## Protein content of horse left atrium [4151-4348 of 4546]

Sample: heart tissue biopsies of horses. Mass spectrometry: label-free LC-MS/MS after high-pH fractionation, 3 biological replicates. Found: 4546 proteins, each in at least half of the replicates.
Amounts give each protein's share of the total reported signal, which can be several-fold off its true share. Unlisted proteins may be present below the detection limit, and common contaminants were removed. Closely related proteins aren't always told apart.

{"gene name": "USP25", "protein name": "ubiquitin specific peptidase 25", "share (ppm)": 2.2, "detected in": "3/3"}
{"gene name": "COL1A2", "protein name": "collagen, type I, alpha 2", "share (ppm)": 2.2, "detected in": "2/3"}
{"gene name": "FBXW10", "protein name": "Uncharacterized protein", "share (ppm)": 2.2, "detected in": "3/3"}
{"gene name": "ADGRL2", "protein name": "latrophilin-2 precursor", "share (ppm)": 2.2, "detected in": "3/3"}
{"gene name": "ZNF638", "protein name": "zinc finger protein 638", "share (ppm)": 2.2, "detected in": "2/3"}
{"gene name": "ERAP2", "protein name": "endoplasmic reticulum aminopeptidase 2", "share (ppm)": 2.2, "detected in": "3/3"}
{"gene name": "TMEM201", "protein name": "transmembrane protein 201", "share (ppm)": 2.2, "detected in": "3/3"}
{"gene name": "VEZT", "protein name": "vezatin, adherens junctions transmembrane protein", "share (ppm)": 2.2, "detected in": "3/3"}
{"gene name": "CDNF", "protein name": "cerebral dopamine neurotrophic factor", "share (ppm)": 2.2, "detected in": "2/3"}
{"gene name": "ENSECAG00000023393", "protein name": "Uncharacterized protein", "share (ppm)": 2.2, "detected in": "2/3"}
{"gene name": "ZDHHC5", "protein name": "zinc finger, DHHC-type containing 5", "share (ppm)": 2.1, "detected in": "2/3"}
{"gene name": "WDYHV1", "protein name": "WDYHV motif containing 1", "share (ppm)": 2.1, "detected in": "3/3"}
{"gene name": "SDC4", "protein name": "syndecan 4", "share (ppm)": 2.1, "detected in": "2/3"}
{"gene name": "SYNC", "protein name": "syncoilin, intermediate filament protein", "share (ppm)": 2.1, "detected in": "2/3"}
{"gene name": "EI24", "protein name": "etoposide induced 2.4", "share (ppm)": 2.1, "detected in": "2/3"}
{"gene name": "SNUPN", "protein name": "snurportin 1", "share (ppm)": 2.1, "detected in": "3/3"}
{"gene name": "ACP6", "protein name": "acid phosphatase 6, lysophosphatidic", "share (ppm)": 2.1, "detected in": "2/3"}
{"gene name": "BTBD1", "protein name": "BTB (POZ) domain containing 1", "share (ppm)": 2.1, "detected in": "3/3"}
{"gene name": "RNF207", "protein name": "ring finger protein 207", "share (ppm)": 2.1, "detected in": "3/3"}
{"gene name": "IMMP1L", "protein name": "IMP1 inner mitochondrial membrane peptidase-like (S. cerevisiae)", "share (ppm)": 2.1, "detected in": "3/3"}
{"gene name": "GABPA", "protein name": "GA binding protein transcription factor, alpha subunit 60kDa", "share (ppm)": 2.1, "detected in": "2/3"}
{"gene name": "TAPBPL", "protein name": "TAP binding protein-like", "share (ppm)": 2.1, "detected in": "3/3"}
{"gene name": "BAX", "protein name": "BCL2-associated X protein", "share (ppm)": 2.1, "detected in": "3/3"}
{"gene name": "NECAP1", "protein name": "NECAP endocytosis associated 1", "share (ppm)": 2.1, "detected in": "2/3"}
{"gene name": "LLGL1", "protein name": "lethal giant larvae homolog 1 (Drosophila)", "share (ppm)": 2.1, "detected in": "3/3"}
{"gene name": "ERGIC3", "protein name": "ERGIC and golgi 3", "share (ppm)": 2.1, "detected in": "3/3"}
{"gene name": "RUFY1", "protein name": "RUN and FYVE domain containing 1", "share (ppm)": 2.1, "detected in": "2/3"}
{"gene name": "MIOS", "protein name": "missing oocyte, meiosis regulator, homolog (Drosophila)", "share (ppm)": 2.1, "detected in": "2/3"}
{"gene name": "MRM2", "protein name": "FtsJ RNA methyltransferase homolog 2 (E. coli)", "share (ppm)": 2.1, "detected in": "3/3"}
{"gene name": "TPH2", "protein name": "tyrosine hydroxylase", "share (ppm)": 2.1, "detected in": "2/3"}
{"gene name": "UBE2G1", "protein name": "ubiquitin-conjugating enzyme E2G 1", "share (ppm)": 2.1, "detected in": "2/3"}
{"gene name": "NADSYN1", "protein name": "NAD synthetase 1", "share (ppm)": 2.1, "detected in": "3/3"}
{"gene name": "AGFG2", "protein name": "ArfGAP with FG repeats 2", "share (ppm)": 2.1, "detected in": "2/3"}
{"gene name": "SSRP1", "protein name": "structure specific recognition protein 1", "share (ppm)": 2, "detected in": "3/3"}
{"gene name": "FCER1G", "protein name": "Fc fragment of IgE, high affinity I, receptor for", "share (ppm)": 2, "detected in": "2/3"}
{"gene name": "COX15", "protein name": "cytochrome c oxidase assembly homolog 15 (yeast)", "share (ppm)": 2, "detected in": "2/3"}
{"gene name": "HBE1", "protein name": "hemoglobin, epsilon 1", "share (ppm)": 2, "detected in": "2/3"}
{"gene name": "TBL2", "protein name": "transducin (beta)-like 2", "share (ppm)": 2, "detected in": "2/3"}
{"gene name": "RIPK2", "protein name": "receptor-interacting serine-threonine kinase 2", "share (ppm)": 2, "detected in": "2/3"}
{"gene name": "VPS18", "protein name": "vacuolar protein sorting 18 homolog (S. cerevisiae)", "share (ppm)": 2, "detected in": "2/3"}
{"gene name": "PGS1", "protein name": "phosphatidylglycerophosphate synthase 1", "share (ppm)": 2, "detected in": "2/3"}
{"gene name": "RAB29", "protein name": "RAB29, member RAS oncogene family", "share (ppm)": 2, "detected in": "3/3"}
{"gene name": "RGCC", "protein name": "regulator of cell cycle", "share (ppm)": 2, "detected in": "2/3"}
{"gene name": "OLFML2A", "protein name": "olfactomedin-like 2A", "share (ppm)": 2, "detected in": "2/3"}
{"gene name": "TRMT5", "protein name": "tRNA methyltransferase 5", "share (ppm)": 2, "detected in": "3/3"}
{"gene name": "SELENOS", "protein name": "Equus caballus selenoprotein S (SELS), mRNA.", "share (ppm)": 2, "detected in": "2/3"}
{"gene name": "U2SURP", "protein name": "U2 snRNP-associated SURP domain containing", "share (ppm)": 2, "detected in": "2/3"}
{"gene name": "CLIC2", "protein name": "chloride intracellular channel 2", "share (ppm)": 2, "detected in": "2/3"}
{"gene name": "ARFGEF2", "protein name": "ADP-ribosylation factor guanine nucleotide-exchange factor 2 (brefeldin A-inhibited)", "share (ppm)": 2, "detected in": "2/3"}
{"gene name": "LYN", "protein name": "LYN proto-oncogene, Src family tyrosine kinase", "share (ppm)": 2, "detected in": "3/3"}
{"gene name": "C16orf58", "protein name": "chromosome 16 open reading frame 58", "share (ppm)": 2, "detected in": "3/3"}
{"gene name": "SEC24B", "protein name": "SEC24 family member B", "share (ppm)": 2, "detected in": "2/3"}
{"gene name": "COL21A1", "protein name": "collagen, type XXI, alpha 1", "share (ppm)": 2, "detected in": "2/3"}
{"gene name": "UBXN2B", "protein name": "UBX domain protein 2B", "share (ppm)": 2, "detected in": "2/3"}
{"gene name": "AP4M1", "protein name": "adaptor-related protein complex 4, mu 1 subunit", "share (ppm)": 2, "detected in": "3/3"}
{"gene name": "FAM32A", "protein name": "family with sequence similarity 32, member A", "share (ppm)": 2, "detected in": "3/3"}
{"gene name": "GPAA1", "protein name": "glycosylphosphatidylinositol anchor attachment 1", "share (ppm)": 2, "detected in": "2/3"}
{"gene name": "MAP3K7", "protein name": "mitogen-activated protein kinase kinase kinase 7", "share (ppm)": 1.9, "detected in": "3/3"}
{"gene name": "SDHAF3", "protein name": "ACN9 homolog (S. cerevisiae)", "share (ppm)": 1.9, "detected in": "2/3"}
{"gene name": "EHBP1L1", "protein name": "EH domain binding protein 1-like 1", "share (ppm)": 1.9, "detected in": "3/3"}
{"gene name": "MITF", "protein name": "Equus caballus microphthalmia-associated transcription factor (MITF), mRNA.", "share (ppm)": 1.9, "detected in": "2/3"}
{"gene name": "KERA", "protein name": "keratocan", "share (ppm)": 1.9, "detected in": "2/3"}
{"gene name": "MARK2", "protein name": "MAP/microtubule affinity-regulating kinase 2", "share (ppm)": 1.9, "detected in": "3/3"}
{"gene name": "TBL1XR1", "protein name": "transducin (beta)-like 1 X-linked receptor 1", "share (ppm)": 1.9, "detected in": "2/3"}
{"gene name": "DR1", "protein name": "down-regulator of transcription 1, TBP-binding (negative cofactor 2)", "share (ppm)": 1.9, "detected in": "2/3"}
{"gene name": "GAB2", "protein name": "Uncharacterized protein", "share (ppm)": 1.9, "detected in": "2/3"}
{"gene name": "REPS2", "protein name": "RALBP1 associated Eps domain containing 2", "share (ppm)": 1.9, "detected in": "2/3"}
{"gene name": "TBX20", "protein name": "", "share (ppm)": 1.9, "detected in": "2/3"}
{"gene name": "THOC6", "protein name": "THO complex 6 homolog (Drosophila)", "share (ppm)": 1.9, "detected in": "2/3"}
{"gene name": "PLCG2", "protein name": "phospholipase C, gamma 2 (phosphatidylinositol-specific)", "share (ppm)": 1.9, "detected in": "2/3"}
{"gene name": "PIP4K2A", "protein name": "phosphatidylinositol-5-phosphate 4-kinase, type II, alpha", "share (ppm)": 1.9, "detected in": "2/3"}
{"gene name": "RAF1", "protein name": "Uncharacterized protein", "share (ppm)": 1.9, "detected in": "3/3"}
{"gene name": "DHPS", "protein name": "deoxyhypusine synthase", "share (ppm)": 1.9, "detected in": "3/3"}
{"gene name": "GPM6A", "protein name": "glycoprotein M6A", "share (ppm)": 1.9, "detected in": "2/3"}
{"gene name": "FAM180B", "protein name": "family with sequence similarity 180, member B", "share (ppm)": 1.9, "detected in": "2/3"}
{"gene name": "SLC27A4", "protein name": "solute carrier family 27 (fatty acid transporter), member 4", "share (ppm)": 1.9, "detected in": "2/3"}
{"gene name": "SNX21", "protein name": "sorting nexin family member 21", "share (ppm)": 1.9, "detected in": "3/3"}
{"gene name": "COMMD6", "protein name": "COMM domain containing 6", "share (ppm)": 1.9, "detected in": "2/3"}
{"gene name": "PRUNE2", "protein name": "prune homolog 2 (Drosophila)", "share (ppm)": 1.9, "detected in": "2/3"}
{"gene name": "DCLK1", "protein name": "doublecortin-like kinase 1", "share (ppm)": 1.9, "detected in": "2/3"}
{"gene name": "TRPT1", "protein name": "tRNA phosphotransferase 1", "share (ppm)": 1.9, "detected in": "2/3"}
{"gene name": "MAPK8", "protein name": "mitogen-activated protein kinase 8", "share (ppm)": 1.9, "detected in": "3/3"}
{"gene name": "DNAJC9", "protein name": "DnaJ (Hsp40) homolog, subfamily C, member 9", "share (ppm)": 1.9, "detected in": "3/3"}
{"gene name": "CBX5", "protein name": "Chromobox protein-like protein 5-like protein", "share (ppm)": 1.9, "detected in": "2/3"}
{"gene name": "IMPDH1", "protein name": "IMP (inosine 5-monophosphate) dehydrogenase 1", "share (ppm)": 1.9, "detected in": "2/3"}
{"gene name": "RIC8A", "protein name": "RIC8 guanine nucleotide exchange factor A", "share (ppm)": 1.9, "detected in": "2/3"}
{"gene name": "TRAPPC11", "protein name": "trafficking protein particle complex 11", "share (ppm)": 1.8, "detected in": "3/3"}
{"gene name": "FAM160A1", "protein name": "family with sequence similarity 160, member A1", "share (ppm)": 1.8, "detected in": "2/3"}
{"gene name": "CDK5RAP1", "protein name": "CDK5 regulatory subunit associated protein 1", "share (ppm)": 1.8, "detected in": "2/3"}
{"gene name": "TAPT1", "protein name": "transmembrane anterior posterior transformation 1", "share (ppm)": 1.8, "detected in": "2/3"}
{"gene name": "HSPA13", "protein name": "heat shock protein 70kDa family, member 13", "share (ppm)": 1.8, "detected in": "3/3"}
{"gene name": "TRAF6", "protein name": "TNF receptor-associated factor 6, E3 ubiquitin protein ligase", "share (ppm)": 1.8, "detected in": "3/3"}
{"gene name": "GOLGA1", "protein name": "golgin A1", "share (ppm)": 1.8, "detected in": "3/3"}
{"gene name": "ENSECAG00000015487", "protein name": "lymphocyte-specific protein 1", "share (ppm)": 1.8, "detected in": "3/3"}
{"gene name": "NOS3", "protein name": "Nitric oxide synthase", "share (ppm)": 1.8, "detected in": "2/3"}
{"gene name": "ERGIC2", "protein name": "ERGIC and golgi 2", "share (ppm)": 1.8, "detected in": "2/3"}
{"gene name": "PCMTD2", "protein name": "protein-L-isoaspartate (D-aspartate) O-methyltransferase domain containing 2", "share (ppm)": 1.8, "detected in": "3/3"}
{"gene name": "RBM15", "protein name": "RNA binding motif protein 15", "share (ppm)": 1.8, "detected in": "3/3"}
{"gene name": "XRN1", "protein name": "5-3 exoribonuclease 1", "share (ppm)": 1.8, "detected in": "3/3"}
{"gene name": "NUP88", "protein name": "nucleoporin 88kDa", "share (ppm)": 1.8, "detected in": "2/3"}
{"gene name": "RBFA", "protein name": "ribosome binding factor A (putative)", "share (ppm)": 1.8, "detected in": "3/3"}
{"gene name": "NME7", "protein name": "NME/NM23 family member 7", "share (ppm)": 1.8, "detected in": "3/3"}
{"gene name": "SFRP1", "protein name": "secreted frizzled-related protein 1", "share (ppm)": 1.8, "detected in": "2/3"}
{"gene name": "CFAP20", "protein name": "cilia and flagella associated protein 20", "share (ppm)": 1.8, "detected in": "3/3"}
{"gene name": "TRMT2B", "protein name": "tRNA methyltransferase 2 homolog B (S. cerevisiae)", "share (ppm)": 1.8, "detected in": "3/3"}
{"gene name": "NISCH", "protein name": "nischarin", "share (ppm)": 1.8, "detected in": "2/3"}
{"gene name": "EBF2", "protein name": "early B-cell factor 2", "share (ppm)": 1.8, "detected in": "2/3"}
{"gene name": "PPP4R1", "protein name": "protein phosphatase 4, regulatory subunit 1", "share (ppm)": 1.8, "detected in": "3/3"}
{"gene name": "XRCC1", "protein name": "X-ray repair complementing defective repair in Chinese hamster cells 1", "share (ppm)": 1.8, "detected in": "2/3"}
{"gene name": "PLEKHA5", "protein name": "pleckstrin homology domain containing, family A member 5", "share (ppm)": 1.8, "detected in": "2/3"}
{"gene name": "ZBTB20", "protein name": "zinc finger and BTB domain containing 20", "share (ppm)": 1.7, "detected in": "2/3"}
{"gene name": "HMGA1", "protein name": "high mobility group AT-hook 1", "share (ppm)": 1.7, "detected in": "2/3"}
{"gene name": "PPP1R3F", "protein name": "protein phosphatase 1, regulatory subunit 3F", "share (ppm)": 1.7, "detected in": "2/3"}
{"gene name": "RNF31", "protein name": "Uncharacterized protein", "share (ppm)": 1.7, "detected in": "3/3"}
{"gene name": "ENSECAG00000002337", "protein name": "Uncharacterized protein", "share (ppm)": 1.7, "detected in": "2/3"}
{"gene name": "JAM2", "protein name": "junctional adhesion molecule 2", "share (ppm)": 1.7, "detected in": "2/3"}
{"gene name": "ELMO2", "protein name": "engulfment and cell motility 2", "share (ppm)": 1.7, "detected in": "2/3"}
{"gene name": "CREG1", "protein name": "cellular repressor of E1A-stimulated genes 1", "share (ppm)": 1.7, "detected in": "2/3"}
{"gene name": "YTHDC1", "protein name": "YTH domain containing 1", "share (ppm)": 1.7, "detected in": "3/3"}
{"gene name": "RAC2", "protein name": "ras-related C3 botulinum toxin substrate 2 (rho family, small GTP binding protein Rac2)", "share (ppm)": 1.7, "detected in": "2/3"}
{"gene name": "WDR12", "protein name": "WD repeat domain 12", "share (ppm)": 1.7, "detected in": "2/3"}
{"gene name": "PLEKHM2", "protein name": "pleckstrin homology domain containing, family M (with RUN domain) member 2", "share (ppm)": 1.7, "detected in": "3/3"}
{"gene name": "NHP2", "protein name": "NHP2 ribonucleoprotein", "share (ppm)": 1.7, "detected in": "2/3"}
{"gene name": "IMPA2", "protein name": "inositol(myo)-1(or 4)-monophosphatase 2", "share (ppm)": 1.7, "detected in": "2/3"}
{"gene name": "POLDIP3", "protein name": "polymerase (DNA-directed), delta interacting protein 3", "share (ppm)": 1.7, "detected in": "3/3"}
{"gene name": "ABHD4", "protein name": "abhydrolase domain containing 4", "share (ppm)": 1.7, "detected in": "2/3"}
{"gene name": "FGD5", "protein name": "FYVE, RhoGEF and PH domain containing 5", "share (ppm)": 1.7, "detected in": "2/3"}
{"gene name": "CTNNBL1", "protein name": "catenin, beta like 1", "share (ppm)": 1.7, "detected in": "2/3"}
{"gene name": "TMEM186", "protein name": "transmembrane protein 186", "share (ppm)": 1.7, "detected in": "2/3"}
{"gene name": "GRB14", "protein name": "growth factor receptor-bound protein 14", "share (ppm)": 1.7, "detected in": "3/3"}
{"gene name": "ACOT8", "protein name": "acyl-CoA thioesterase 8", "share (ppm)": 1.7, "detected in": "2/3"}
{"gene name": "ENSECAG00000024045", "protein name": "Uncharacterized protein", "share (ppm)": 1.7, "detected in": "2/3"}
{"gene name": "CLIP2", "protein name": "CAP-GLY domain containing linker protein 2", "share (ppm)": 1.7, "detected in": "2/3"}
{"gene name": "TP53BP2", "protein name": "tumor protein p53 binding protein 2", "share (ppm)": 1.7, "detected in": "2/3"}
{"gene name": "ARL6", "protein name": "ADP-ribosylation factor-like 6", "share (ppm)": 1.7, "detected in": "2/3"}
{"gene name": "BORCS5", "protein name": "loss of heterozygosity, 12, chromosomal region 1", "share (ppm)": 1.7, "detected in": "2/3"}
{"gene name": "SRP9", "protein name": "Uncharacterized protein", "share (ppm)": 1.7, "detected in": "2/3"}
{"gene name": "ABCD1", "protein name": "ATP-binding cassette, sub-family D (ALD), member 1", "share (ppm)": 1.7, "detected in": "2/3"}
{"gene name": "DNASE2", "protein name": "deoxyribonuclease II, lysosomal", "share (ppm)": 1.7, "detected in": "2/3"}
{"gene name": "CCDC28A", "protein name": "coiled-coil domain containing 28A", "share (ppm)": 1.7, "detected in": "3/3"}
{"gene name": "PAPSS1", "protein name": "3-phosphoadenosine 5-phosphosulfate synthase 1", "share (ppm)": 1.7, "detected in": "2/3"}
{"gene name": "SH3PXD2A", "protein name": "SH3 and PX domains 2A", "share (ppm)": 1.7, "detected in": "2/3"}
{"gene name": "VAMP5", "protein name": "vesicle-associated membrane protein 5", "share (ppm)": 1.7, "detected in": "2/3"}
{"gene name": "KCNA5", "protein name": "potassium voltage-gated channel, shaker-related subfamily, member 5", "share (ppm)": 1.7, "detected in": "2/3"}
{"gene name": "TMBIM6", "protein name": "Bax inhibitor 1-like protein", "share (ppm)": 1.7, "detected in": "2/3"}
{"gene name": "POM121C", "protein name": "Uncharacterized protein", "share (ppm)": 1.7, "detected in": "2/3"}
{"gene name": "KLHL40", "protein name": "kelch-like family member 40", "share (ppm)": 1.7, "detected in": "2/3"}
{"gene name": "XPO4", "protein name": "exportin 4", "share (ppm)": 1.7, "detected in": "2/3"}
{"gene name": "XRN2", "protein name": "5-3 exoribonuclease 2", "share (ppm)": 1.7, "detected in": "2/3"}
{"gene name": "RPA3", "protein name": "replication protein A3, 14kDa", "share (ppm)": 1.6, "detected in": "2/3"}
{"gene name": "FOXK1", "protein name": "forkhead box K1", "share (ppm)": 1.6, "detected in": "3/3"}
{"gene name": "RAD21", "protein name": "Uncharacterized protein", "share (ppm)": 1.6, "detected in": "2/3"}
{"gene name": "RBM22", "protein name": "RNA binding motif protein 22", "share (ppm)": 1.6, "detected in": "2/3"}
{"gene name": "NUDCD1", "protein name": "NudC domain containing 1", "share (ppm)": 1.6, "detected in": "2/3"}
{"gene name": "RING1", "protein name": "ring finger protein 1", "share (ppm)": 1.6, "detected in": "3/3"}
{"gene name": "ITFG1", "protein name": "integrin alpha FG-GAP repeat containing 1", "share (ppm)": 1.6, "detected in": "3/3"}
{"gene name": "TIMP3", "protein name": "Equus caballus TIMP metallopeptidase inhibitor 3 (TIMP3), mRNA.", "share (ppm)": 1.6, "detected in": "2/3"}
{"gene name": "LBP", "protein name": "lipopolysaccharide binding protein", "share (ppm)": 1.6, "detected in": "2/3"}
{"gene name": "PHKG2", "protein name": "phosphorylase kinase, gamma 2 (testis)", "share (ppm)": 1.6, "detected in": "2/3"}
{"gene name": "EHBP1", "protein name": "EH domain binding protein 1", "share (ppm)": 1.6, "detected in": "3/3"}
{"gene name": "RENBP", "protein name": "renin binding protein", "share (ppm)": 1.6, "detected in": "2/3"}
{"gene name": "DIS3", "protein name": "DIS3 exosome endoribonuclease and 3-5 exoribonuclease", "share (ppm)": 1.6, "detected in": "2/3"}
{"gene name": "PYCARD", "protein name": "Uncharacterized protein", "share (ppm)": 1.6, "detected in": "3/3"}
{"gene name": "UBXN7", "protein name": "UBX domain protein 7", "share (ppm)": 1.6, "detected in": "2/3"}
{"gene name": "ISLR", "protein name": "immunoglobulin superfamily containing leucine-rich repeat", "share (ppm)": 1.6, "detected in": "2/3"}
{"gene name": "LSM14B", "protein name": "LSM14B, SCD6 homolog B (S. cerevisiae)", "share (ppm)": 1.6, "detected in": "2/3"}
{"gene name": "ENSECAG00000019180", "protein name": "Uncharacterized protein", "share (ppm)": 1.6, "detected in": "2/3"}
{"gene name": "CYR61", "protein name": "cysteine-rich, angiogenic inducer, 61", "share (ppm)": 1.6, "detected in": "2/3"}
{"gene name": "DHRS13", "protein name": "dehydrogenase/reductase (SDR family) member 13", "share (ppm)": 1.6, "detected in": "3/3"}
{"gene name": "PPP6R1", "protein name": "protein phosphatase 6, regulatory subunit 1", "share (ppm)": 1.6, "detected in": "3/3"}
{"gene name": "ZNF622", "protein name": "zinc finger protein 622", "share (ppm)": 1.6, "detected in": "3/3"}
{"gene name": "VAMP7", "protein name": "vesicle-associated membrane protein 7", "share (ppm)": 1.6, "detected in": "3/3"}
{"gene name": "ADCK1", "protein name": "aarF domain containing kinase 1", "share (ppm)": 1.6, "detected in": "3/3"}
{"gene name": "OVCA2", "protein name": "ovarian tumor suppressor candidate 2", "share (ppm)": 1.6, "detected in": "3/3"}
{"gene name": "ARHGAP31", "protein name": "Rho GTPase activating protein 31", "share (ppm)": 1.5, "detected in": "3/3"}
{"gene name": "LDAH", "protein name": "chromosome 2 open reading frame 43", "share (ppm)": 1.5, "detected in": "2/3"}
{"gene name": "ENSECAG00000021784", "protein name": "Uncharacterized protein", "share (ppm)": 1.5, "detected in": "3/3"}
{"gene name": "USP39", "protein name": "ubiquitin specific peptidase 39", "share (ppm)": 1.5, "detected in": "2/3"}
{"gene name": "DTNBP1", "protein name": "dystrobrevin binding protein 1", "share (ppm)": 1.5, "detected in": "3/3"}
{"gene name": "ENSECAG00000012973", "protein name": "Coronin", "share (ppm)": 1.5, "detected in": "2/3"}
{"gene name": "GRIPAP1", "protein name": "GRIP1 associated protein 1", "share (ppm)": 1.5, "detected in": "2/3"}
{"gene name": "PHLDB2", "protein name": "pleckstrin homology-like domain, family B, member 2", "share (ppm)": 1.5, "detected in": "3/3"}
{"gene name": "MKL2", "protein name": "MKL/myocardin-like 2", "share (ppm)": 1.5, "detected in": "3/3"}
{"gene name": "KDM3B", "protein name": "lysine (K)-specific demethylase 3B", "share (ppm)": 1.5, "detected in": "3/3"}
{"gene name": "SKIV2L2", "protein name": "superkiller viralicidic activity 2-like 2 (S. cerevisiae)", "share (ppm)": 1.5, "detected in": "2/3"}
{"gene name": "PRCP", "protein name": "prolylcarboxypeptidase (angiotensinase C)", "share (ppm)": 1.5, "detected in": "2/3"}
{"gene name": "NGLY1", "protein name": "N-glycanase 1", "share (ppm)": 1.5, "detected in": "2/3"}
{"gene name": "SIRPA", "protein name": "Uncharacterized protein", "share (ppm)": 1.5, "detected in": "2/3"}
{"gene name": "NACAD", "protein name": "NAC alpha domain containing", "share (ppm)": 1.5, "detected in": "2/3"}
{"gene name": "FASTKD2", "protein name": "FAST kinase domains 2", "share (ppm)": 1.5, "detected in": "2/3"}
{"gene name": "KIAA1109", "protein name": "", "share (ppm)": 1.5, "detected in": "2/3"}
{"gene name": "CRABP2", "protein name": "cellular retinoic acid binding protein 2", "share (ppm)": 1.5, "detected in": "2/3"}
{"gene name": "KIAA0754", "protein name": "Uncharacterized protein", "share (ppm)": 1.5, "detected in": "2/3"}
{"gene name": "ERC2", "protein name": "ELKS/RAB6-interacting/CAST family member 2", "share (ppm)": 1.5, "detected in": "2/3"}
{"gene name": "NFIC", "protein name": "nuclear factor I/C (CCAAT-binding transcription factor)", "share (ppm)": 1.5, "detected in": "3/3"}
{"gene name": "SMARCA5", "protein name": "SWI/SNF related, matrix associated, actin dependent regulator of chromatin, subfamily a, member 5", "share (ppm)": 1.5, "detected in": "3/3"}
{"gene name": "LIPT2", "protein name": "lipoyl(octanoyl) transferase 2 (putative)", "share (ppm)": 1.5, "detected in": "2/3"}
{"gene name": "STARD7", "protein name": "StAR-related lipid transfer (START) domain containing 7", "share (ppm)": 1.5, "detected in": "2/3"}